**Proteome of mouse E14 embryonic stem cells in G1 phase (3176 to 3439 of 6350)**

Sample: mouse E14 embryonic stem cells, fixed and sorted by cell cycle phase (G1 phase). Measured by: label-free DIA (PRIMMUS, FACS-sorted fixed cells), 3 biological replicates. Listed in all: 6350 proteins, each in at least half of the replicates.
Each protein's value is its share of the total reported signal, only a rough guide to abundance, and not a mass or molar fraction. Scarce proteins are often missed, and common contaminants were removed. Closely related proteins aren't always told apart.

| rank | gene | protein id | description | amount (ppm) | seen in |
| --- | --- | --- | --- | --- | --- |
| 3176 | Fnbp4 | Q6ZQ03 | Formin-binding protein 4 | 28 | 3/3 |
| 3177 | Mark3 | Q03141 | MAP/microtubule affinity-regulating kinase 3 | 28 | 3/3 |
| 3178 | Pard6b | Q9JK83 | Partitioning defective 6 homolog beta | 28 | 3/3 |
| 3179 | Lamb2 | Q61292 | Laminin subunit beta-2 | 28 | 3/3 |
| 3180 | Psap | Q61207 | Prosaposin | 28 | 3/3 |
| 3181 | Tkfc | Q8VC30 | Triokinase/FMN cyclase | 28 | 3/3 |
| 3182 | Parp2 | O88554 | Poly [ADP-ribose] polymerase 2 | 28 | 3/3 |
| 3183 | Stam | P70297 | Signal transducing adapter molecule 1 | 28 | 3/3 |
| 3184 | Fkbp6 | Q91XW8 | Inactive peptidyl-prolyl cis-trans isomerase FKBP6 | 28 | 3/3 |
| 3185 | Polr3c | Q9D483 | DNA-directed RNA polymerase III subunit RPC3 | 28 | 3/3 |
| 3186 | Ccar2 | Q8VDP4 | Cell cycle and apoptosis regulator protein 2 | 28 | 3/3 |
| 3187 | Taf8 | Q9EQH4 | Transcription initiation factor TFIID subunit 8 | 28 | 3/3 |
| 3188 | Bsdc1 | Q80Y55 | BSD domain-containing protein 1 | 28 | 3/3 |
| 3189 | Cmas | Q99KK2 | N-acylneuraminate cytidylyltransferase | 28 | 3/3 |
| 3190 | Taf10 | Q8K0H5 | Transcription initiation factor TFIID subunit 10 | 28 | 3/3 |
| 3191 | Ttc4 | Q8R3H9 | Tetratricopeptide repeat protein 4 | 28 | 3/3 |
| 3192 | Cetn3 | O35648 | Centrin-3 | 28 | 3/3 |
| 3193 | Uxt | Q9WTZ0 | Protein UXT | 28 | 3/3 |
| 3194 | Endog | O08600 | Endonuclease G, mitochondrial | 28 | 3/3 |
| 3195 | Washc4 | Q3UMB9 | WASH complex subunit 4 | 28 | 3/3 |
| 3196 | Zcchc3 | Q8BPK2 | Zinc finger CCHC domain-containing protein 3 | 28 | 3/3 |
| 3197 | Tpd52l1 | O54818 | Tumor protein D53 | 28 | 3/3 |
| 3198 | Epn1 | Q80VP1 | Epsin-1 | 28 | 3/3 |
| 3199 | Vps45 | P97390 | Vacuolar protein sorting-associated protein 45 | 28 | 3/3 |
| 3200 | Tmem165 | P52875 | Putative divalent cation/proton antiporter TMEM165 | 28 | 3/3 |
| 3201 | Hagh | Q99KB8 | Hydroxyacylglutathione hydrolase, mitochondrial | 28 | 3/3 |
| 3202 | Ephb3 | P54754 | Ephrin type-B receptor 3 | 28 | 3/3 |
| 3203 | Xrn1 | P97789 | 5'-3' exoribonuclease 1 | 28 | 3/3 |
| 3204 | Sgf29 | Q9DA08 | SAGA-associated factor 29 | 28 | 3/3 |
| 3205 | Tsc22d4 | Q9EQN3 | TSC22 domain family protein 4 | 28 | 3/3 |
| 3206 | Nufip1 | Q9QXX8 | FMR1-interacting protein NUFIP1 | 28 | 3/3 |
| 3207 | Mkrn2 | Q9ERV1 | E3 ubiquitin-protein ligase makorin-2 | 28 | 3/3 |
| 3208 | Commd5 | Q8R395 | COMM domain-containing protein 5 | 28 | 3/3 |
| 3209 | Pigt | Q8BXQ2 | GPI-anchor transamidase component PIGT | 28 | 3/3 |
| 3210 | Bcl10 | Q9Z0H7 | B-cell lymphoma/leukemia 10 | 28 | 3/3 |
| 3211 | Rad23a | P54726 | UV excision repair protein RAD23 homolog A | 28 | 3/3 |
| 3212 | Pias2 | Q8C5D8 | E3 SUMO-protein ligase PIAS2 | 28 | 3/3 |
| 3213 | Parvb | Q9ES46 | Beta-parvin | 28 | 3/3 |
| 3214 | Mien1 | Q9CQ86 | Migration and invasion enhancer 1 | 28 | 3/3 |
| 3215 | Atp6ap2 | Q9CYN9 | Renin receptor | 28 | 3/3 |
| 3216 | Gpaa1 | Q9WTK3 | GPI-anchor transamidase component GPAA1 | 28 | 3/3 |
| 3217 | Ptpn12 | P35831 | Tyrosine-protein phosphatase non-receptor type 12 | 28 | 3/3 |
| 3218 | Fam193b | Q3U2K0 | Protein FAM193B | 28 | 3/3 |
| 3219 | Mettl3 | Q8C3P7 | N(6)-adenosine-methyltransferase catalytic subunit METTL3 | 28 | 3/3 |
| 3220 | Vps26b | Q8C0E2 | Vacuolar protein sorting-associated protein 26B | 28 | 3/3 |
| 3221 | Gle1 | Q8R322 | mRNA export factor GLE1 | 28 | 3/3 |
| 3222 | Haus8 | Q99L00 | HAUS augmin-like complex subunit 8 | 28 | 3/3 |
| 3223 | Arfip1 | G5E8V9 | Arfaptin-1 | 28 | 3/3 |
| 3224 | Mapk9 | Q9WTU6 | Mitogen-activated protein kinase 9 | 28 | 3/3 |
| 3225 | Nqo1 | Q64669 | NAD(P)H dehydrogenase [quinone] 1 | 28 | 3/3 |
| 3226 | Mcts2 | Q9CQ21 | Malignant T-cell-amplified sequence 2 | 28 | 3/3 |
| 3227 | Reep4 | Q8K072 | Receptor expression-enhancing protein 4 | 28 | 2/3 |
| 3228 | Apool | Q78IK4 | MICOS complex subunit Mic27 | 28 | 3/3 |
| 3229 | Ptma | P26350 | Prothymosin alpha | 28 | 3/3 |
| 3230 | Ergic1 | Q9DC16 | Endoplasmic reticulum-Golgi intermediate compartment protein 1 | 28 | 3/3 |
| 3231 | Brd8 | Q8R3B7 | Bromodomain-containing protein 8 | 28 | 3/3 |
| 3232 | Trappc4 | Q9ES56 | Trafficking protein particle complex subunit 4 | 28 | 3/3 |
| 3233 | Mvd | Q99JF5 | Diphosphomevalonate decarboxylase | 28 | 3/3 |
| 3234 | Ankmy2 | Q3TPE9 | Ankyrin repeat and MYND domain-containing protein 2 | 28 | 3/3 |
| 3235 | Tssc4 | Q9JHE7 | U5 small nuclear ribonucleoprotein TSSC4 | 28 | 3/3 |
| 3236 | Cep131 | Q62036 | Centrosomal protein of 131 kDa | 28 | 3/3 |
| 3237 | Prmt7 | Q922X9 | Protein arginine N-methyltransferase 7 | 28 | 3/3 |
| 3238 | Alkbh6 | Q8K2U2 | Probable RNA/DNA demethylase ALKBH6 | 28 | 3/3 |
| 3239 | Fbxo30 | Q8BJL1 | F-box only protein 30 | 28 | 3/3 |
| 3240 | Rraga | Q80X95 | Ras-related GTP-binding protein A | 28 | 3/3 |
| 3241 | Acad8 | Q9D7B6 | Isobutyryl-CoA dehydrogenase, mitochondrial | 28 | 3/3 |
| 3242 | Znf296 | E9Q6W4 | Zinc finger protein 296 | 28 | 3/3 |
| 3243 | Map7d1 | A2AJI0 | MAP7 domain-containing protein 1 | 27 | 3/3 |
| 3244 | Kgd4 | Q9CQX8 | Alpha-ketoglutarate dehydrogenase component 4 | 27 | 3/3 |
| 3245 | Golga3 | P55937 | Golgin subfamily A member 3 | 27 | 3/3 |
| 3246 | Mrpl16 | Q99N93 | Large ribosomal subunit protein uL16m | 27 | 3/3 |
| 3247 | Triobp | Q99KW3 | TRIO and F-actin-binding protein | 27 | 3/3 |
| 3248 | Tax1bp1 | Q3UKC1 | Tax1-binding protein 1 homolog | 27 | 3/3 |
| 3249 | Dnajb12 | Q9QYI4 | DnaJ homolog subfamily B member 12 | 27 | 3/3 |
| 3250 | Mtmr6 | Q8VE11 | Phosphatidylinositol-3,5-bisphosphate 3-phosphatase MTMR6 | 27 | 3/3 |
| 3251 | Gls | D3Z7P3 | Glutaminase kidney isoform, mitochondrial | 27 | 3/3 |
| 3252 | Smap2 | Q7TN29 | Stromal membrane-associated protein 2 | 27 | 3/3 |
| 3253 | Plcg1 | Q62077 | 1-phosphatidylinositol 4,5-bisphosphate phosphodiesterase gamma-1 | 27 | 3/3 |
| 3254 | Med23 | Q80YQ2 | Mediator of RNA polymerase II transcription subunit 23 | 27 | 3/3 |
| 3255 | Tollip | Q9QZ06 | Toll-interacting protein | 27 | 3/3 |
| 3256 | Fdxr | Q61578 | NADPH:adrenodoxin oxidoreductase, mitochondrial | 27 | 3/3 |
| 3257 | Ensa | P60840 | Alpha-endosulfine | 27 | 3/3 |
| 3258 | Bles03 | Q8VD62 | UPF0696 protein C11orf68 homolog | 27 | 3/3 |
| 3259 | Rai14 | Q9EP71 | Ankycorbin | 27 | 3/3 |
| 3260 | Nelfb | Q8C4Y3 | Negative elongation factor B | 27 | 3/3 |
| 3261 | Pde12 | Q3TIU4 | 2',5'-phosphodiesterase 12 | 27 | 3/3 |
| 3262 | Pmvk | Q9D1G2 | Phosphomevalonate kinase | 27 | 3/3 |
| 3263 | Thg1l | Q9CY52 | Probable tRNA(His) guanylyltransferase | 27 | 3/3 |
| 3264 | Ireb2 | Q811J3 | Iron-responsive element-binding protein 2 | 27 | 3/3 |
| 3265 | Ap3s2 | Q8BSZ2 | AP-3 complex subunit sigma-2 | 27 | 3/3 |
| 3266 | Nup58 | Q8R332 | Nucleoporin p58/p45 | 27 | 3/3 |
| 3267 | Fto | Q8BGW1 | Alpha-ketoglutarate-dependent dioxygenase FTO | 27 | 3/3 |
| 3268 | Fads2 | Q9Z0R9 | Acyl-CoA 6-desaturase | 27 | 3/3 |
| 3269 | Nectin2 | P32507 | Nectin-2 | 27 | 3/3 |
| 3270 | Ecsit | Q9QZH6 | Evolutionarily conserved signaling intermediate in Toll pathway, mitochondrial | 27 | 3/3 |
| 3271 | Spryd4 | Q91WK1 | SPRY domain-containing protein 4 | 27 | 3/3 |
| 3272 | Pop4 | Q9CR08 | Ribonuclease P protein subunit p29 | 27 | 3/3 |
| 3273 | Nqo2 | Q9JI75 | Ribosyldihydronicotinamide dehydrogenase [quinone] | 27 | 3/3 |
| 3274 | Nfs1 | Q9Z1J3 | Cysteine desulfurase | 27 | 3/3 |
| 3275 | Ufl1 | Q8CCJ3 | E3 UFM1-protein ligase 1 | 27 | 3/3 |
| 3276 | Gpd1l | Q3ULJ0 | Glycerol-3-phosphate dehydrogenase 1-like protein | 27 | 3/3 |
| 3277 | Vma12 | Q5SYH2 | Vacuolar ATPase assembly protein VMA12 | 27 | 3/3 |
| 3278 | Zc3hav1 | Q3UPF5 | Zinc finger CCCH-type antiviral protein 1 | 27 | 3/3 |
| 3279 | Vamp7 | P70280 | Vesicle-associated membrane protein 7 | 27 | 3/3 |
| 3280 | Rbbp9 | O88851 | Serine hydrolase RBBP9 | 27 | 3/3 |
| 3281 | Gga3 | Q8BMI3 | ADP-ribosylation factor-binding protein GGA3 | 27 | 3/3 |
| 3282 | Ugp2 | Q91ZJ5 | UTP--glucose-1-phosphate uridylyltransferase | 27 | 3/3 |
| 3283 | Rbbp6 | P97868 | E3 ubiquitin-protein ligase RBBP6 | 27 | 3/3 |
| 3284 | Plcd1 | Q8R3B1 | 1-phosphatidylinositol 4,5-bisphosphate phosphodiesterase delta-1 | 27 | 3/3 |
| 3285 | Cox10 | Q8CFY5 | Protoheme IX farnesyltransferase, mitochondrial | 27 | 3/3 |
| 3286 | Smad4 | P97471 | Mothers against decapentaplegic homolog 4 | 27 | 3/3 |
| 3287 | Sparc | P07214 | SPARC | 27 | 3/3 |
| 3288 | Hccs | P53702 | Holocytochrome c-type synthase | 27 | 3/3 |
| 3289 | Ndufb9 | Q9CQJ8 | NADH dehydrogenase [ubiquinone] 1 beta subcomplex subunit 9 | 27 | 3/3 |
| 3290 | Slc9a8 | Q8R4D1 | Sodium/hydrogen exchanger 8 | 27 | 3/3 |
| 3291 | Trim33 | Q99PP7 | E3 ubiquitin-protein ligase TRIM33 | 27 | 3/3 |
| 3292 | Rc3h2 | P0C090 | Roquin-2 | 27 | 3/3 |
| 3293 | Relch | Q148V7 | RAB11-binding protein RELCH | 27 | 3/3 |
| 3294 | Drosha | Q5HZJ0 | Ribonuclease 3 | 27 | 3/3 |
| 3295 | Herc2 | Q4U2R1 | E3 ubiquitin-protein ligase HERC2 | 27 | 3/3 |
| 3296 | Arid2 | E9Q7E2 | AT-rich interactive domain-containing protein 2 | 27 | 3/3 |
| 3297 | Acad11 | Q80XL6 | Acyl-CoA dehydrogenase family member 11 | 27 | 3/3 |
| 3298 | Mccc2 | Q3ULD5 | Methylcrotonoyl-CoA carboxylase beta chain, mitochondrial | 27 | 3/3 |
| 3299 | Tnks1bp1 | P58871 | 182 kDa tankyrase-1-binding protein | 27 | 3/3 |
| 3300 | Actr1b | Q8R5C5 | Beta-centractin | 27 | 3/3 |
| 3301 | Aar2 | Q9D2V5 | Protein AAR2 homolog | 27 | 3/3 |
| 3302 | Bclaf3 | A2AG58 | BCLAF1 and THRAP3 family member 3 | 27 | 3/3 |
| 3303 | Setd2 | E9Q5F9 | Histone-lysine N-methyltransferase SETD2 | 27 | 3/3 |
| 3304 | DSCC1 | Q14AI0 | Sister chromatid cohesion protein DCC1 | 27 | 3/3 |
| 3305 | Prkag1 | O54950 | 5'-AMP-activated protein kinase subunit gamma-1 | 27 | 3/3 |
| 3306 | Vma21 | Q78T54 | Vacuolar ATPase assembly integral membrane protein Vma21 | 27 | 3/3 |
| 3307 | Vps11 | Q91W86 | Vacuolar protein sorting-associated protein 11 homolog | 27 | 3/3 |
| 3308 | Dpp9 | Q8BVG4 | Dipeptidyl peptidase 9 | 27 | 3/3 |
| 3309 | Cstb | Q62426 | Cystatin-B | 27 | 3/3 |
| 3310 | Hif1an | Q8BLR9 | Hypoxia-inducible factor 1-alpha inhibitor | 27 | 3/3 |
| 3311 | Fgd1 | P52734 | FYVE, RhoGEF and PH domain-containing protein 1 | 27 | 3/3 |
| 3312 | Eci2 | Q9WUR2 | Enoyl-CoA delta isomerase 2 | 27 | 3/3 |
| 3313 | Fn1 | P11276 | Fibronectin | 27 | 3/3 |
| 3314 | Riox1 | Q9JJF3 | Ribosomal oxygenase 1 | 27 | 3/3 |
| 3315 | Psmg4 | P0C7N9 | Proteasome assembly chaperone 4 | 27 | 2/3 |
| 3316 | Arfgef2 | A2A5R2 | Brefeldin A-inhibited guanine nucleotide-exchange protein 2 | 27 | 3/3 |
| 3317 | Nipsnap2 | O55126 | Protein NipSnap homolog 2 | 27 | 3/3 |
| 3318 | Ascc2 | Q91WR3 | Activating signal cointegrator 1 complex subunit 2 | 26 | 3/3 |
| 3319 | Mphosph8 | Q3TYA6 | M-phase phosphoprotein 8 | 26 | 3/3 |
| 3320 | Spag5 | Q7TME2 | Sperm-associated antigen 5 | 26 | 3/3 |
| 3321 | Mff | Q6PCP5 | Mitochondrial fission factor | 26 | 3/3 |
| 3322 | Arl6ip1 | Q9JKW0 | ADP-ribosylation factor-like protein 6-interacting protein 1 | 26 | 3/3 |
| 3323 | Rab8b | P61028 | Ras-related protein Rab-8B | 26 | 2/3 |
| 3324 | Rab21 | P35282 | Ras-related protein Rab-21 | 26 | 3/3 |
| 3325 | Kif1b | Q60575 | Kinesin-like protein KIF1B | 26 | 3/3 |
| 3326 | Slain2 | Q8CI08 | SLAIN motif-containing protein 2 | 26 | 3/3 |
| 3327 | Lsm1 | Q8VC85 | U6 snRNA-associated Sm-like protein LSm1 | 26 | 3/3 |
| 3328 | Taf1c | Q6PDZ2 | TATA box-binding protein-associated factor RNA polymerase I subunit C | 26 | 3/3 |
| 3329 | Crk | Q64010 | Adapter molecule crk | 26 | 3/3 |
| 3330 | Acot8 | P58137 | Acyl-coenzyme A thioesterase 8 | 26 | 3/3 |
| 3331 | Naf1 | Q3UMQ8 | H/ACA ribonucleoprotein complex non-core subunit NAF1 | 26 | 3/3 |
| 3332 | Acot13 | Q9CQR4 | Acyl-coenzyme A thioesterase 13 | 26 | 3/3 |
| 3333 | Ascc3 | E9PZJ8 | Activating signal cointegrator 1 complex subunit 3 | 26 | 3/3 |
| 3334 | Vps4a | Q8VEJ9 | Vacuolar protein sorting-associated protein 4A | 26 | 3/3 |
| 3335 | Nopchap1 | Q9CX66 | NOP protein chaperone 1 | 26 | 3/3 |
| 3336 | Pcgf2 | P23798 | Polycomb group RING finger protein 2 | 26 | 3/3 |
| 3337 | Ncapd3 | Q6ZQK0 | Condensin-2 complex subunit D3 | 26 | 3/3 |
| 3338 | Gclc | P97494 | Glutamate--cysteine ligase catalytic subunit | 26 | 3/3 |
| 3339 | Ehmt2 | Q9Z148 | Histone-lysine N-methyltransferase EHMT2 | 26 | 3/3 |
| 3340 | Tcf20 | Q9EPQ8 | Transcription factor 20 | 26 | 3/3 |
| 3341 | Wdr76 | A6PWY4 | WD repeat-containing protein 76 | 26 | 3/3 |
| 3342 | Taco1 | Q8K0Z7 | Translational activator of cytochrome c oxidase 1 | 26 | 3/3 |
| 3343 | Txn2 | P97493 | Thioredoxin, mitochondrial | 26 | 3/3 |
| 3344 | Mrpl30 | Q9D7N6 | Large ribosomal subunit protein uL30m | 26 | 3/3 |
| 3345 | R3hcc1l | Q8BJM3 | Coiled-coil domain-containing protein R3HCC1L | 26 | 3/3 |
| 3346 | Nt5c3b | Q3UFY7 | 7-methylguanosine phosphate-specific 5'-nucleotidase | 26 | 3/3 |
| 3347 | IntS13 | Q8QZV7 | Integrator complex subunit 13 | 26 | 3/3 |
| 3348 | Sumf2 | Q8BPG6 | Inactive C-alpha-formylglycine-generating enzyme 2 | 26 | 3/3 |
| 3349 | Ndufa12 | Q7TMF3 | NADH dehydrogenase [ubiquinone] 1 alpha subcomplex subunit 12 | 26 | 3/3 |
| 3350 | Ikbkb | O88351 | Inhibitor of nuclear factor kappa-B kinase subunit beta | 26 | 2/3 |
| 3351 | Trh | Q62361 | Pro-thyrotropin-releasing hormone | 26 | 3/3 |
| 3352 | Fnbp1 | Q80TY0 | Formin-binding protein 1 | 26 | 3/3 |
| 3353 | Cc2d1b | Q8BRN9 | Coiled-coil and C2 domain-containing protein 1B | 26 | 3/3 |
| 3354 | Fibp | Q9JI19 | Acidic fibroblast growth factor intracellular-binding protein | 26 | 3/3 |
| 3355 | Rbms2 | Q8VC70 | RNA-binding motif, single-stranded-interacting protein 2 | 26 | 3/3 |
| 3356 | Atp2b1 | G5E829 | Plasma membrane calcium-transporting ATPase 1 | 26 | 3/3 |
| 3357 | Trim32 | Q8CH72 | E3 ubiquitin-protein ligase TRIM32 | 26 | 3/3 |
| 3358 | Pik3r4 | Q8VD65 | Phosphoinositide 3-kinase regulatory subunit 4 | 26 | 3/3 |
| 3359 | Psmg3 | Q9CZH3 | Proteasome assembly chaperone 3 | 26 | 3/3 |
| 3360 | Rsrc2 | A2RTL5 | Arginine/serine-rich coiled-coil protein 2 | 26 | 3/3 |
| 3361 | Ptk2b | Q9QVP9 | Protein-tyrosine kinase 2-beta | 26 | 3/3 |
| 3362 | Cdk2ap1 | O35207 | Cyclin-dependent kinase 2-associated protein 1 | 26 | 3/3 |
| 3363 | Mtpap | Q9D0D3 | Poly(A) RNA polymerase, mitochondrial | 26 | 3/3 |
| 3364 | Lemd3 | Q9WU40 | Inner nuclear membrane protein Man1 | 26 | 3/3 |
| 3365 | Dtl | Q3TLR7 | Denticleless protein homolog | 26 | 3/3 |
| 3366 | Ncapg2 | Q6DFV1 | Condensin-2 complex subunit G2 | 26 | 3/3 |
| 3367 | Rbm33 | Q9CXK9 | RNA-binding protein 33 | 26 | 3/3 |
| 3368 | Rps6ka5 | Q8C050 | Ribosomal protein S6 kinase alpha-5 | 26 | 3/3 |
| 3369 | Dip2b | Q3UH60 | Disco-interacting protein 2 homolog B | 26 | 3/3 |
| 3370 | Znf830 | Q8R1N0 | Zinc finger protein 830 | 26 | 3/3 |
| 3371 | Epop | Q7TNS8 | Elongin BC and Polycomb repressive complex 2-associated protein | 26 | 3/3 |
| 3372 | Kdm4c | Q8VCD7 | Lysine-specific demethylase 4C | 26 | 3/3 |
| 3373 | Trappc12 | Q8K2L8 | Trafficking protein particle complex subunit 12 | 26 | 3/3 |
| 3374 | Ess2 | O70279 | Splicing factor ESS-2 homolog | 26 | 3/3 |
| 3375 | Rfx2 | P48379 | DNA-binding protein RFX2 | 26 | 3/3 |
| 3376 | Yipf3 | Q3UDR8 | Protein YIPF3 | 26 | 3/3 |
| 3377 | Rab19 | P35294 | Ras-related protein Rab-19 | 26 | 3/3 |
| 3378 | Dmtn | Q9WV69 | Dematin | 26 | 3/3 |
| 3379 | Map3k4 | O08648 | Mitogen-activated protein kinase kinase kinase 4 | 26 | 3/3 |
| 3380 | Ndufaf1 | Q9CWX2 | Complex I intermediate-associated protein 30, mitochondrial | 26 | 3/3 |
| 3381 | Scoc | Q78YZ6 | Short coiled-coil protein | 26 | 3/3 |
| 3382 | Tm9sf3 | Q9ET30 | Transmembrane 9 superfamily member 3 | 26 | 3/3 |
| 3383 | Ccdc25 | Q78PG9 | Coiled-coil domain-containing protein 25 | 26 | 3/3 |
| 3384 | Asph | Q8BSY0 | Aspartyl/asparaginyl beta-hydroxylase | 26 | 3/3 |
| 3385 | Fam76b | Q80XP8 | Protein FAM76B | 26 | 3/3 |
| 3386 | Tsr3 | Q5HZH2 | 18S rRNA aminocarboxypropyltransferase | 26 | 3/3 |
| 3387 | QNG1 | G3X8U3 | Queuosine 5'-phosphate N-glycosylase/hydrolase | 26 | 3/3 |
| 3388 | Cog5 | Q8C0L8 | Conserved oligomeric Golgi complex subunit 5 | 25 | 3/3 |
| 3389 | Ptbp3 | Q8BHD7 | Polypyrimidine tract-binding protein 3 | 25 | 3/3 |
| 3390 | Rnaseh2c | Q9CQ18 | Ribonuclease H2 subunit C | 25 | 3/3 |
| 3391 | Anapc7 | Q9WVM3 | Anaphase-promoting complex subunit 7 | 25 | 3/3 |
| 3392 | Acbd6 | Q9D061 | Acyl-CoA-binding domain-containing protein 6 | 25 | 3/3 |
| 3393 | Cdk5rap3 | Q99LM2 | CDK5 regulatory subunit-associated protein 3 | 25 | 3/3 |
| 3394 | Degs1 | O09005 | Sphingolipid delta(4)-desaturase DES1 | 25 | 3/3 |
| 3395 | Tmed2 | Q9R0Q3 | Transmembrane emp24 domain-containing protein 2 | 25 | 3/3 |
| 3396 | Lifr | P42703 | Leukemia inhibitory factor receptor | 25 | 2/3 |
| 3397 | Cbx7 | Q8VDS3 | Chromobox protein homolog 7 | 25 | 3/3 |
| 3398 | Fnbp1l | Q8K012 | Formin-binding protein 1-like | 25 | 3/3 |
| 3399 | Ankrd28 | Q505D1 | Serine/threonine-protein phosphatase 6 regulatory ankyrin repeat subunit A | 25 | 3/3 |
| 3400 | Pou2f1 | P25425 | POU domain, class 2, transcription factor 1 | 25 | 3/3 |
| 3401 | Prpf18 | Q8BM39 | Pre-mRNA-splicing factor 18 | 25 | 3/3 |
| 3402 | Raf1 | Q99N57 | RAF proto-oncogene serine/threonine-protein kinase | 25 | 3/3 |
| 3403 | Usp24 | B1AY13 | Ubiquitin carboxyl-terminal hydrolase 24 | 25 | 3/3 |
| 3404 | Snrnp27 | Q8K194 | U4/U6.U5 small nuclear ribonucleoprotein 27 kDa protein | 25 | 3/3 |
| 3405 | Mrps14 | Q9CR88 | Small ribosomal subunit protein uS14m | 25 | 3/3 |
| 3406 | Ahsa2 | Q8N9S3 | Activator of 90 kDa heat shock protein ATPase homolog 2 | 25 | 3/3 |
| 3407 | Cdc42bpa | Q3UU96 | Serine/threonine-protein kinase MRCK alpha | 25 | 3/3 |
| 3408 | Abcb1b | P06795 | ATP-dependent translocase ABCB1 | 25 | 3/3 |
| 3409 | Osbpl9 | A2A8Z1 | Oxysterol-binding protein-related protein 9 | 25 | 3/3 |
| 3410 | Washc3 | Q9CR27 | WASH complex subunit 3 | 25 | 3/3 |
| 3411 | Tdg | P56581 | G/T mismatch-specific thymine DNA glycosylase | 25 | 3/3 |
| 3412 | Trmt10a | Q8C1Z8 | tRNA methyltransferase 10 homolog A | 25 | 3/3 |
| 3413 | P3h1 | Q3V1T4 | Prolyl 3-hydroxylase 1 | 25 | 3/3 |
| 3414 | Sipa1l3 | G3X9J0 | Signal-induced proliferation-associated 1-like protein 3 | 25 | 3/3 |
| 3415 | Scyl2 | Q8CFE4 | SCY1-like protein 2 | 25 | 3/3 |
| 3416 | Crabp1 | P62965 | Cellular retinoic acid-binding protein 1 | 25 | 3/3 |
| 3417 | Txnip | Q8BG60 | Thioredoxin-interacting protein | 25 | 3/3 |
| 3418 | Ndufaf3 | Q9JKL4 | NADH dehydrogenase [ubiquinone] 1 alpha subcomplex assembly factor 3 | 25 | 3/3 |
| 3419 | Bud13 | Q8R149 | BUD13 homolog | 25 | 3/3 |
| 3420 | Gca | Q8VC88 | Grancalcin | 25 | 3/3 |
| 3421 | Nipbl | Q6KCD5 | Nipped-B-like protein | 25 | 3/3 |
| 3422 | Fam193a | Q8CGI1 | Protein FAM193A | 25 | 3/3 |
| 3423 | Foxk2 | Q3UCQ1 | Forkhead box protein K2 | 25 | 3/3 |
| 3424 | Kmt2b | O08550 | Histone-lysine N-methyltransferase 2B | 25 | 3/3 |
| 3425 | Mfsd10 | Q9D2V8 | Major facilitator superfamily domain-containing protein 10 | 25 | 3/3 |
| 3426 | Gigyf1 | Q99MR1 | GRB10-interacting GYF protein 1 | 25 | 3/3 |
| 3427 | Rbm38 | Q62176 | RNA-binding protein 38 | 25 | 3/3 |
| 3428 | Dglucy | Q8BH86 | D-glutamate cyclase, mitochondrial | 25 | 2/3 |
| 3429 | Uba5 | Q8VE47 | Ubiquitin-like modifier-activating enzyme 5 | 25 | 3/3 |
| 3430 | Gtf2h2 | Q9JIB4 | General transcription factor IIH subunit 2 | 25 | 3/3 |
| 3431 | Kbtbd2 | G3X9X1 | Kelch repeat and BTB domain-containing protein 2 | 25 | 2/3 |
| 3432 | Wdr26 | Q8C6G8 | WD repeat-containing protein 26 | 25 | 3/3 |
| 3433 | Tsen2 | Q6P7W5 | tRNA-splicing endonuclease subunit Sen2 | 25 | 3/3 |
| 3434 | Tle1 | Q62440 | Transducin-like enhancer protein 1 | 25 | 3/3 |
| 3435 | Blm | O88700 | RecQ-like DNA helicase BLM | 25 | 3/3 |
| 3436 | Mns1 | Q61884 | Meiosis-specific nuclear structural protein 1 | 25 | 2/3 |
| 3437 | Smc5 | Q8CG46 | Structural maintenance of chromosomes protein 5 | 25 | 3/3 |
| 3438 | Rida | P52760 | 2-iminobutanoate/2-iminopropanoate deaminase | 25 | 3/3 |
| 3439 | Cmtr1 | Q9DBC3 | Cap-specific mRNA (nucleoside-2'-O-)-methyltransferase 1 | 25 | 3/3 |